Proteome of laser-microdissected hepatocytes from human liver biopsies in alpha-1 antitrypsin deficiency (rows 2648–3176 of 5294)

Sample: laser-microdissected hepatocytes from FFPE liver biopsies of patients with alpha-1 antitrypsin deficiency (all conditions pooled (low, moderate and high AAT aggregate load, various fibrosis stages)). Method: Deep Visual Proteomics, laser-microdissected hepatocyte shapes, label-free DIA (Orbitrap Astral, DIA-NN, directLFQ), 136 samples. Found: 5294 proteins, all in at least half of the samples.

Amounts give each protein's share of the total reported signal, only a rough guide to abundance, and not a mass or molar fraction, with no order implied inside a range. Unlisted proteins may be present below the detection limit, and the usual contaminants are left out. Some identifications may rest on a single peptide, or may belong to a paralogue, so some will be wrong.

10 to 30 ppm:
ABHD11 (sn-1-specific diacylglycerol lipase ABHD11); ABI1 (Abl interactor 1); AIP (AH receptor-interacting protein); AP1S1 (AP-1 complex subunit sigma-1A); AQP9 (Aquaporin-9); ARFGEF2 (Brefeldin A-inhibited guanine nucleotide-exchange protein 2); ASCC2 (Activating signal cointegrator 1 complex subunit 2); ATG2A (Autophagy-related protein 2 homolog A); ATP5PF (ATP synthase peripheral stalk subunit F6, mitochondrial); ATP6V0A2 (V-type proton ATPase 116 kDa subunit a 2); BAX (Apoptosis regulator BAX); C1QB (Complement C1q subcomponent subunit B); CAMSAP3 (Calmodulin-regulated spectrin-associated protein 3); CAPRIN1 (Caprin-1); CASK (Peripheral plasma membrane protein CASK); CCDC124 (Coiled-coil domain-containing protein 124); CD2AP (CD2-associated protein); CFAP20 (Cilia- and flagella-associated protein 20); CFAP91 (Cilia- and flagella-associated protein 91); CKAP5 (Cytoskeleton-associated protein 5); CLTB (Clathrin light chain B); COQ3 (Ubiquinone biosynthesis O-methyltransferase, mitochondrial); CPSF2 (Cleavage and polyadenylation specificity factor subunit 2); CYP2C18 (Cytochrome P450 2C18); CYP2J2 (Cytochrome P450 2J2); CYRIB (CYFIP-related Rac1 interactor B); DDX3Y (ATP-dependent RNA helicase DDX3Y); DIO1 (Type I iodothyronine deiodinase).
DIP2B (Disco-interacting protein 2 homolog B); DPM3 (Dolichol-phosphate mannosyltransferase subunit 3); ELP1 (Elongator complex protein 1); EXOC2 (Exocyst complex component 2); EXOC4 (Exocyst complex component 4); FAAH (Fatty-acid amide hydrolase 1); FAM98B (Protein FAM98B); FARP2 (FERM, ARHGEF and pleckstrin domain-containing protein 2); FAU (Ubiquitin-like FUBI-ribosomal protein eS30 fusion protein); FUCA2 (Plasma alpha-L-fucosidase); GLA (Alpha-galactosidase A); GNPDA1 (Glucosamine-6-phosphate deaminase 1); GNS (N-acetylglucosamine-6-sulfatase); GOLGA3 (Golgin subfamily A member 3); IGF2R (Cation-independent mannose-6-phosphate receptor); ISCA2 (Iron-sulfur cluster assembly 2 homolog, mitochondrial); IST1 (IST1 homolog); LAMB1 (Laminin subunit beta-1); LEMD2 (LEM domain-containing protein 2); LGALS12 (Galectin-12); LPA (Apolipoprotein(a)); MAL2 (Protein MAL2); MIPEP (Mitochondrial intermediate peptidase); MOCS2 (Molybdopterin synthase catalytic subunit); MYH11 (Myosin-11); NEB (Nebulin); NOL6 (Nucleolar protein 6); NR2F6 (Nuclear receptor subfamily 2 group F member 6).
NRDC (Nardilysin); NUP62 (Nuclear pore glycoprotein p62); NUP88 (Nuclear pore complex protein Nup88); OAS2 (2'-5'-oligoadenylate synthase 2); OXR1 (Oxidation resistance protein 1); PEX19 (Peroxisomal biogenesis factor 19); PIK3R1 (Phosphatidylinositol 3-kinase regulatory subunit alpha); PKP4 (Plakophilin-4); PLOD2 (Procollagen-lysine,2-oxoglutarate 5-dioxygenase 2); PML (Protein PML); PPP3R1 (Calcineurin subunit B type 1); PRKACG (cAMP-dependent protein kinase catalytic subunit gamma); PRRC2A (Protein PRRC2A); QSOX1 (Sulfhydryl oxidase 1); RAB3GAP1 (Rab3 GTPase-activating protein catalytic subunit); RBP1 (Retinol-binding protein 1); RCOR1 (REST corepressor 1); RDH13 (Retinol dehydrogenase 13); RELA (Transcription factor p65); ROCK2 (Rho-associated protein kinase 2); RPL27 (Large ribosomal subunit protein eL27); RRS1 (Ribosome biogenesis regulatory protein homolog); RUFY1 (RUN and FYVE domain-containing protein 1); SEC23B (Protein transport protein Sec23B); SELENOF (Selenoprotein F); SFXN4 (Sideroflexin-4); SIRT2 (NAD-dependent protein deacetylase sirtuin-2); SLC25A16 (Solute carrier family 25 member 16).
SLC38A4 (Sodium-coupled neutral amino acid transporter 4); SMARCA2 (SWI/SNF-related matrix-associated actin-dependent regulator of chromatin subfamily A member 2); SMOC2 (SPARC-related modular calcium-binding protein 2); SNAP29 (Synaptosomal-associated protein 29); SPCS1 (Signal peptidase complex subunit 1); SRP9 (Signal recognition particle 9 kDa protein); STAG1 (Cohesin subunit SA-1); STXBP2 (Syntaxin-binding protein 2); STXBP3 (Syntaxin-binding protein 3); SUGCT (Succinyl-CoA:glutarate CoA-transferase); TIMM21 (Mitochondrial import inner membrane translocase subunit Tim21); TIMM8B (Mitochondrial import inner membrane translocase subunit Tim8 B); TMCO1 (Calcium load-activated calcium channel); TSG101 (Tumor susceptibility gene 101 protein); TWF2 (Twinfilin-2); TYW5 (tRNA wybutosine-synthesizing protein 5); UBE4A (Ubiquitin conjugation factor E4 A); UBTF (Nucleolar transcription factor 1); VPS33A (Vacuolar protein sorting-associated protein 33A); WASHC4 (WASH complex subunit 4); WBP2 (WW domain-binding protein 2); WIPI2 (WD repeat domain phosphoinositide-interacting protein 2).

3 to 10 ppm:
ABHD5 (1-acylglycerol-3-phosphate O-acyltransferase ABHD5); ACBD3 (Golgi resident protein GCP60); ACP3 (Prostatic acid phosphatase); ADCK5 (Uncharacterized aarF domain-containing protein kinase 5); ADD3 (Gamma-adducin); ADIRF (Adipogenesis regulatory factor); ADRM1 (Proteasomal ubiquitin receptor ADRM1); AFG1L (AFG1-like ATPase); AHCTF1 (Protein ELYS); AHSG (Alpha-2-HS-glycoprotein); AKAP13 (A-kinase anchor protein 13); ALDH1A2 (Retinal dehydrogenase 2); AMFR (E3 ubiquitin-protein ligase AMFR); ANK3 (Ankyrin-3); ANP32E (Acidic leucine-rich nuclear phosphoprotein 32 family member E); AP3D1 (AP-3 complex subunit delta-1); AP3M1 (AP-3 complex subunit mu-1).
APIP (Methylthioribulose-1-phosphate dehydratase); APOH (Beta-2-glycoprotein 1); APOM (Apolipoprotein M); APPL2 (DCC-interacting protein 13-beta); ARHGAP17 (Rho GTPase-activating protein 17); ARHGDIB (Rho GDP-dissociation inhibitor 2); ARHGEF40 (Rho guanine nucleotide exchange factor 40); ARL2 (ADP-ribosylation factor-like protein 2); ARL6IP4 (ADP-ribosylation factor-like protein 6-interacting protein 4); ARMT1 (Damage-control phosphatase ARMT1); ATG16L2 (Protein Atg16l2); ATP2B4 (Plasma membrane calcium-transporting ATPase 4); BACC1 (BPTF-associated chromatin complex component 1); BCAM (Basal cell adhesion molecule); BLOC1S1 (Biogenesis of lysosome-related organelles complex 1 subunit 1); BOK (Bcl-2-related ovarian killer protein); BOP1 (Ribosome biogenesis protein BOP1).
BSDC1 (BSD domain-containing protein 1); CARM1 (Histone-arginine methyltransferase CARM1); CAV1 (Caveolin-1); CCDC127 (Coiled-coil domain-containing protein 127); CCDC7 (Coiled-coil domain-containing protein 7); CCDC90B (Coiled-coil domain-containing protein 90B, mitochondrial); CD14 (Monocyte differentiation antigen CD14); CD81 (CD81 antigen); CDC40 (Pre-mRNA-processing factor 17); CDHR2 (Cadherin-related family member 2); CEACAM3 (Cell adhesion molecule CEACAM3); CERS4 (Ceramide synthase 4); CHMP2A (Charged multivesicular body protein 2a); CHMP4A (Charged multivesicular body protein 4a); CIDEA (Lipid transferase CIDEA); CIDEB (Lipid transferase CIDEB); CIRBP (Cold-inducible RNA-binding protein).
CLASP1 (CLIP-associating protein 1); CLASP2 (CLIP-associating protein 2); CNNM3 (Metal transporter CNNM3); COG6 (Conserved oligomeric Golgi complex subunit 6); COL2A1 (Collagen alpha-1(II) chain); COPS8 (COP9 signalosome complex subunit 8); CORO7 (Coronin-7); COX7C (Cytochrome c oxidase subunit 7C, mitochondrial); CPSF3 (Cleavage and polyadenylation specificity factor subunit 3); CRK (Adapter molecule crk); CROCC2 (Ciliary rootlet coiled-coil protein 2); CROT (Peroxisomal carnitine O-octanoyltransferase); CRP (C-reactive protein); CSNK2A2 (Casein kinase II subunit alpha'); CTLA4 (Cytotoxic T-lymphocyte protein 4); CTNNA2 (Catenin alpha-2); CTNNBL1 (Beta-catenin-like protein 1).
CTSG (Cathepsin G); CXADR (Coxsackievirus and adenovirus receptor); CZIB (CXXC motif containing zinc binding protein); DAB2 (Disabled homolog 2); DCAF8 (DDB1- and CUL4-associated factor 8); DCTN3 (Dynactin subunit 3); DDAH2 (Putative hydrolase DDAH2); DDC (Aromatic-L-amino-acid decarboxylase); DDX24 (ATP-dependent RNA helicase DDX24); DDX47 (Probable ATP-dependent RNA helicase DDX47); DDX56 (Probable ATP-dependent RNA helicase DDX56); DDX60 (Probable ATP-dependent RNA helicase DDX60); DEK (Protein DEK); DENR (Density-regulated protein); DIS3 (Exosome complex exonuclease RRP44); DMKN (Dermokine); DNAJC10 (DnaJ homolog subfamily C member 10).
DNAJC16 (DnaJ homolog subfamily C member 16); DNAJC19 (Mitochondrial import inner membrane translocase subunit TIM14); DNAJC25 (DnaJ homolog subfamily C member 25); DNM3 (Dynamin-3); DOLPP1 (Dolichyldiphosphatase 1); DRG2 (Developmentally-regulated GTP-binding protein 2); DTNA (Dystrobrevin alpha); DYNC1LI2 (Cytoplasmic dynein 1 light intermediate chain 2); EBNA1BP2 (Probable rRNA-processing protein EBP2); EFR3A (Protein EFR3 homolog A); EIF2AK2 (Interferon-induced, double-stranded RNA-activated protein kinase); ELP2 (Elongator complex protein 2); ELP6 (Elongator complex protein 6); EMC2 (ER membrane protein complex subunit 2); EMG1 (Ribosomal RNA small subunit methyltransferase NEP1); ENDOD1 (Endonuclease domain-containing 1 protein); ENOPH1 (Enolase-phosphatase E1).
EPB41L5 (Band 4.1-like protein 5); EPG5 (Ectopic P granules protein 5 homolog); EPS8 (Epidermal growth factor receptor kinase substrate 8); ERCC2 (General transcription and DNA repair factor IIH helicase subunit XPD); ERO1B (ERO1-like protein beta); EXOC7 (Exocyst complex component 7); EXOSC10 (Exosome complex component 10); F12 (Coagulation factor XII); FABP3 (Fatty acid-binding protein, heart); FAM177A1 (Protein FAM177A1); FARS2 (Phenylalanine--tRNA ligase, mitochondrial); FASTKD2 (FAST kinase domain-containing protein 2, mitochondrial); FBLN5 (Fibulin-5); FBXO22 (F-box only protein 22); FBXO7 (F-box only protein 7); FCGRT (IgG receptor FcRn large subunit p51); FHIP2A (FHF complex subunit HOOK interacting protein 2A).
FIS1 (Mitochondrial fission 1 protein); FLNC (Filamin-C); G6PD (Glucose-6-phosphate 1-dehydrogenase); GALK2 (N-acetylgalactosamine kinase); GAMT (Guanidinoacetate N-methyltransferase); GAS2L2 (GAS2-like protein 2); GATC (Glutamyl-tRNA(Gln) amidotransferase subunit C, mitochondrial); GBP7 (Guanylate-binding protein 7); GDPD3 (Lysophospholipase D GDPD3); GFM2 (Ribosome-releasing factor 2, mitochondrial); GIPC2 (PDZ domain-containing protein GIPC2); GLG1 (Golgi apparatus protein 1); GLYATL2 (Glycine N-acyltransferase-like protein 2); GLYR1 (Cytokine-like nuclear factor N-PAC); GNAQ (Guanine nucleotide-binding protein G(q) subunit alpha); GOLGA2 (Golgin subfamily A member 2); GOLGA4 (Golgin subfamily A member 4).
GOLIM4 (Golgi integral membrane protein 4); GOLPH3 (Golgi phosphoprotein 3); GPR17 (Uracil nucleotide/cysteinyl leukotriene receptor); GPT2 (Alanine aminotransferase 2); GTF3C1 (General transcription factor 3C polypeptide 1); GYG1 (Glycogenin-1); HCLS1 (Hematopoietic lineage cell-specific protein); HDGFL2 (Hepatoma-derived growth factor-related protein 2); HEXIM1 (Protein HEXIM1); HK1 (Hexokinase-1); HLA-G (HLA class I histocompatibility antigen, alpha chain G); HNRNPH2 (Heterogeneous nuclear ribonucleoprotein H2); HSPB6 (Heat shock protein beta-6); IGHV3-7 (Immunoglobulin heavy variable 3-7); IKBIP (Inhibitor of nuclear factor kappa-B kinase-interacting protein); IL36G (Interleukin-36 gamma); IL37 (Interleukin-37).
IMP3 (U3 small nucleolar ribonucleoprotein protein IMP3); INHBE (Inhibin beta E chain); IPO9 (Importin-9); IQSEC1 (IQ motif and SEC7 domain-containing protein 1); IVL (Involucrin); IWS1 (Protein IWS1 homolog); KDSR (3-ketodihydrosphingosine reductase); KHDRBS3 (KH domain-containing, RNA-binding, signal transduction-associated protein 3); KMT2B (Histone-lysine N-methyltransferase 2B); LAMTOR4 (Ragulator complex protein LAMTOR4); LARP4 (La-related protein 4); LARP7 (La-related protein 7); LAS1L (Ribosomal biogenesis protein LAS1L); LBP (Lipopolysaccharide-binding protein); LDHAL6B (L-lactate dehydrogenase A-like 6B); LETMD1 (LETM1 domain-containing protein 1); LGALS8 (Galectin-8).
LGMN (Legumain); LIMA1 (LIM domain and actin-binding protein 1); LNPEP (Leucyl-cystinyl aminopeptidase); LPIN3 (Phosphatidate phosphatase LPIN3); LRG1 (Leucine-rich alpha-2-glycoprotein); LRRFIP1 (Leucine-rich repeat flightless-interacting protein 1); LUC7L3 (Luc7-like protein 3); LZTFL1 (Leucine zipper transcription factor-like protein 1); MAN1A1 (Mannosyl-oligosaccharide 1,2-alpha-mannosidase IA); MAN2B2 (Epididymis-specific alpha-mannosidase); MANF (Mesencephalic astrocyte-derived neurotrophic factor); MAP2K1 (Dual specificity mitogen-activated protein kinase kinase 1); MAP2K3 (Dual specificity mitogen-activated protein kinase kinase 3); MAPK14 (Mitogen-activated protein kinase 14); MAPRE1 (Microtubule-associated protein RP/EB family member 1); MCM2 (DNA replication licensing factor MCM2); MCM3 (DNA replication licensing factor MCM3).
MIEN1 (Migration and invasion enhancer 1); MINK1 (Misshapen-like kinase 1); MME (Neprilysin); MPC2 (Mitochondrial pyruvate carrier 2); MPP1 (55 kDa erythrocyte membrane protein); MRI1 (Methylthioribose-1-phosphate isomerase); MRM1 (rRNA methyltransferase 1, mitochondrial); MRPL2 (Large ribosomal subunit protein uL2m); MRPL4 (Large ribosomal subunit protein uL4m); MRPS22 (Small ribosomal subunit protein mS22); MRPS26 (Small ribosomal subunit protein mS26); MRPS30 (Large ribosomal subunit protein mL65); MT-CO1 (Cytochrome c oxidase subunit 1); MT-CO3 (Cytochrome c oxidase subunit 3); MT-ND6 (NADH-ubiquinone oxidoreductase chain 6); MTCH1 (Mitochondrial carrier homolog 1); MTFP1 (Mitochondrial fission process protein 1).
MTPN (Myotrophin); MYADM (Myeloid-associated differentiation marker); NAGA (Alpha-N-acetylgalactosaminidase); NAP1L1 (Nucleosome assembly protein 1-like 1); NAPG (Gamma-soluble NSF attachment protein); NAT2 (Arylamine N-acetyltransferase 2); NBR1 (Next to BRCA1 gene 1 protein); NCBP2 (Nuclear cap-binding protein subunit 2); NCEH1 (Neutral cholesterol ester hydrolase 1); NCOA5 (Nuclear receptor coactivator 5); NDUFA3 (NADH dehydrogenase [ubiquinone] 1 alpha subcomplex subunit 3); NDUFB1 (NADH dehydrogenase [ubiquinone] 1 beta subcomplex subunit 1); NDUFB6 (NADH dehydrogenase [ubiquinone] 1 beta subcomplex subunit 6); NEDD8 (Ubiquitin-like protein NEDD8); NF1 (Neurofibromin); NFIB (Nuclear factor 1 B-type); NGEF (Ephexin-1).
NHLRC3 (NHL repeat-containing protein 3); NIF3L1 (NIF3-like protein 1); NLRX1 (NLR family member X1); NMD3 (60S ribosomal export protein NMD3); NMNAT3 (Nicotinamide/nicotinic acid mononucleotide adenylyltransferase 3); NOC3L (Nucleolar complex protein 3 homolog); NPC1 (NPC intracellular cholesterol transporter 1); NPEPL1 (Probable aminopeptidase NPEPL1); NRBP2 (Nuclear receptor-binding protein 2); NT5C (5'(3')-deoxyribonucleotidase, cytosolic type); NUDCD3 (NudC domain-containing protein 3); NUDT2 (Bis(5'-nucleosyl)-tetraphosphatase [asymmetrical]); NUDT3 (Diphosphoinositol polyphosphate phosphohydrolase 1); NUDT7 (Peroxisomal coenzyme A diphosphatase NUDT7); NUP133 (Nuclear pore complex protein Nup133); NUP160 (Nuclear pore complex protein Nup160); NUP188 (Nucleoporin NUP188).
NUP50 (Nuclear pore complex protein Nup50); NXF1 (Nuclear RNA export factor 1); OAS3 (2'-5'-oligoadenylate synthase 3); OCIAD2 (OCIA domain-containing protein 2); ODR4 (Protein odr-4 homolog); OPTN (Optineurin); PARP14 (Protein mono-ADP-ribosyltransferase PARP14); PARS2 (Probable proline--tRNA ligase, mitochondrial); PDF (Peptide deformylase, mitochondrial); PFDN2 (Prefoldin subunit 2); PFDN4 (Prefoldin subunit 4); PFKM (ATP-dependent 6-phosphofructokinase, muscle type); PHLDB2 (Pleckstrin homology-like domain family B member 2); PIGK (GPI-anchor transamidase); PKN2 (Serine/threonine-protein kinase N2); PLA2G4E (Cytosolic phospholipase A2 epsilon); PLBD2 (Putative phospholipase B-like 2).
PLCL1 (Inactive phospholipase C-like protein 1); PLEKHA5 (Pleckstrin homology domain-containing family A member 5); PLIN1 (Perilipin-1); PLIN5 (Perilipin-5); PLS1 (Plastin-1); PLXNB1 (Plexin-B1); PNPLA8 (Calcium-independent phospholipase A2-gamma); POFUT2 (GDP-fucose protein O-fucosyltransferase 2); POGLUT1 (Protein O-glucosyltransferase 1); POLDIP3 (Polymerase delta-interacting protein 3); POLR1G (DNA-directed RNA polymerase I subunit RPA34); POMGNT2 (Protein O-linked-mannose beta-1,4-N-acetylglucosaminyltransferase 2); PPID (Peptidyl-prolyl cis-trans isomerase D); PPIL4 (Peptidyl-prolyl cis-trans isomerase-like 4); PPM1F (Protein phosphatase 1F); PPM1G (Protein phosphatase 1G); PPOX (Protoporphyrinogen oxidase).
PPP1CB (Serine/threonine-protein phosphatase PP1-beta catalytic subunit); PPP1CC (Serine/threonine-protein phosphatase PP1-gamma catalytic subunit); PPP1R12A (Protein phosphatase 1 regulatory subunit 12A); PPP4C (Serine/threonine-protein phosphatase 4 catalytic subunit); PPP4R3A (Serine/threonine-protein phosphatase 4 regulatory subunit 3A); PRH1 (Salivary acidic proline-rich phosphoprotein 1/2); PRKACB (cAMP-dependent protein kinase catalytic subunit beta); PRMT1 (Protein arginine N-methyltransferase 1); PRPF38A (Pre-mRNA-splicing factor 38A); PRRC2C (Protein PRRC2C); PRTN3 (Myeloblastin); PSME3 (Proteasome activator complex subunit 3); PTGR2 (Prostaglandin reductase 2); PTRHD1 (Putative peptidyl-tRNA hydrolase PTRHD1); PWP2 (Periodic tryptophan protein 2 homolog); PXMP4 (Peroxisomal membrane protein 4); PYCARD (Apoptosis-associated speck-like protein containing a CARD).
RAB12 (Ras-related protein Rab-12); RAB17 (Ras-related protein Rab-17); RAB24 (Ras-related protein Rab-24); RAB35 (Ras-related protein Rab-35); RAB8B (Ras-related protein Rab-8B); RABGGTB (Geranylgeranyl transferase type-2 subunit beta); RALA (Ras-related protein Ral-A); RALB (Ras-related protein Ral-B); RARRES2 (Retinoic acid receptor responder protein 2); RASIP1 (Ras-interacting protein 1); RBM27 (RNA-binding protein 27); RBM47 (RNA-binding protein 47); RBPMS (RNA-binding protein with multiple splicing); RCC1L (RCC1-like G exchanging factor-like protein); RCN2 (Reticulocalbin-2); RER1 (Protein RER1); RNF123 (E3 ubiquitin-protein ligase RNF123).
RNF32 (RING finger protein 32); RP2 (Protein XRP2); RPL10 (Large ribosomal subunit protein uL16); RPL5 (Large ribosomal subunit protein uL18); RPS6KA1 (Ribosomal protein S6 kinase alpha-1); RRAGA (Ras-related GTP-binding protein A); RRP12 (RRP12-like protein); RSU1 (Ras suppressor protein 1); RTF1 (RNA polymerase-associated protein RTF1 homolog); RTN4IP1 (NAD(P)H oxidoreductase RTN4IP1, mitochondrial); RUSF1 (RUS family member 1); RWDD1 (RWD domain-containing protein 1); S100A10 (Protein S100-A10); S100P (Protein S100-P); SAFB2 (Scaffold attachment factor B2); SAR1B (Small COPII coat GTPase SAR1B); SART1 (U4/U6.U5 tri-snRNP-associated protein 1).
SART3 (Spliceosome associated factor 3, U4/U6 recycling protein); SCAF11 (Protein SCAF11); SCAMP2 (Secretory carrier-associated membrane protein 2); SEL1L (Protein sel-1 homolog 1); SEPHS1 (Selenide, water dikinase 1); SERAC1 (Protein SERAC1); SF3B6 (Splicing factor 3B subunit 6); SH3BGRL (Adapter SH3BGRL); SHFL (Shiftless antiviral inhibitor of ribosomal frameshifting protein); SHROOM3 (Protein Shroom3); SIGLEC11 (Sialic acid-binding Ig-like lectin 11); SIGMAR1 (Sigma non-opioid intracellular receptor 1); SIL1 (Nucleotide exchange factor SIL1); SLAIN2 (SLAIN motif-containing protein 2); SLC12A4 (Solute carrier family 12 member 4); SLC13A5 (Na(+)/citrate cotransporter); SLC22A9 (Organic anion transporter 7).
SLC25A6 (ADP/ATP translocase 3); SLC26A1 (Sulfate anion transporter 1); SLC27A1 (Long-chain fatty acid transport protein 1); SLC30A9 (Proton-coupled zinc antiporter SLC30A9, mitochondrial); SLC33A1 (Acetyl-coenzyme A transporter 1); SMPD1 (Sphingomyelin phosphodiesterase); SNRPB2 (U2 small nuclear ribonucleoprotein B''); SOD3 (Extracellular superoxide dismutase [Cu-Zn]); SPATS2L (SPATS2-like protein); SPHK2 (Sphingosine kinase 2); SPTLC1 (Serine palmitoyltransferase 1); ST6GAL1 (Beta-galactoside alpha-2,6-sialyltransferase 1); STAC (SH3 and cysteine-rich domain-containing protein); STX12 (Syntaxin-12); SUN1 (SUN domain-containing protein 1); SUPT5H (Transcription elongation factor SPT5); SWAP70 (Switch-associated protein 70).
TBC1D30 (TBC1 domain family member 30); TBCB (Tubulin-folding cofactor B); TBL1XR1 (F-box-like/WD repeat-containing protein TBL1XR1); TFB2M (Dimethyladenosine transferase 2, mitochondrial); TIMMDC1 (Complex I assembly factor TIMMDC1, mitochondrial); TINAGL1 (Tubulointerstitial nephritis antigen-like); TJP3 (Tight junction protein ZO-3); TLCD4 (TLC domain-containing protein 4); TMEM126A (Transmembrane protein 126A); TMEM205 (Transmembrane protein 205); TMEM245 (Transmembrane protein 245); TMEM256 (Transmembrane protein 256); TMX3 (Protein disulfide-isomerase TMX3); TNS2 (Tensin-2); TOM1 (Target of Myb1 membrane trafficking protein); TOM1L1 (TOM1-like protein 1); TOP1 (DNA topoisomerase 1).
TOR1AIP2 (Torsin-1A-interacting protein 2); TPT1 (Translationally-controlled tumor protein); TRADD (Tumor necrosis factor receptor type 1-associated DEATH domain protein); TRAPPC4 (Trafficking protein particle complex subunit 4); TRIM21 (E3 ubiquitin-protein ligase TRIM21); TRIP12 (E3 ubiquitin-protein ligase TRIP12); TRIP6 (Thyroid receptor-interacting protein 6); TRIQK (Triple QxxK/R motif-containing protein); TRMU (Mitochondrial tRNA-specific 2-thiouridylase 1); TSFM (Elongation factor Ts, mitochondrial); TSN (Translin); TSNAX (Translin-associated protein X); TTC1 (Tetratricopeptide repeat protein 1); TTL (Tubulin--tyrosine ligase); TTPAL (Alpha-tocopherol transfer protein-like); TUBG1 (Tubulin gamma-1 chain); TXLNA (Alpha-taxilin).
UBA5 (Ubiquitin-like modifier-activating enzyme 5); UBAP2L (Ubiquitin-associated protein 2-like); UBL4A (Ubiquitin-like protein 4A); UBQLN2 (Ubiquilin-2); UBXN8 (UBX domain-containing protein 8); UQCC3 (Ubiquinol-cytochrome-c reductase complex assembly factor 3); USP19 (Ubiquitin carboxyl-terminal hydrolase 19); USP4 (Ubiquitin carboxyl-terminal hydrolase 4); VAMP2 (Vesicle-associated membrane protein 2); VAMP7 (Vesicle-associated membrane protein 7); VASP (Vasodilator-stimulated phosphoprotein); VKORC1L1 (Vitamin K epoxide reductase complex subunit 1-like protein 1); VMA21 (Vacuolar ATPase assembly integral membrane protein VMA21); VPS18 (Vacuolar protein sorting-associated protein 18 homolog); VPS33B (Vacuolar protein sorting-associated protein 33B); VPS45 (Vacuolar protein sorting-associated protein 45); VWA1 (von Willebrand factor A domain-containing protein 1).
VWA5A (von Willebrand factor A domain-containing protein 5A); VWDE (von Willebrand factor D and EGF domain-containing protein); VWF (von Willebrand factor); WASHC2A (WASH complex subunit 2A); WDR33 (pre-mRNA 3' end processing protein WDR33); WDR44 (WD repeat-containing protein 44); WRNIP1 (ATPase WRNIP1); WWP1 (NEDD4-like E3 ubiquitin-protein ligase WWP1); ZBTB20 (Zinc finger and BTB domain-containing protein 20); ZBTB8OS (Protein archease); ZC3H14 (Zinc finger CCCH domain-containing protein 14); ZC3H15 (Zinc finger CCCH domain-containing protein 15); ZNF207 (BUB3-interacting and GLEBS motif-containing protein ZNF207); ZNF326 (DBIRD complex subunit ZNF326); ZZEF1 (Zinc finger ZZ-type and EF-hand domain-containing protein 1).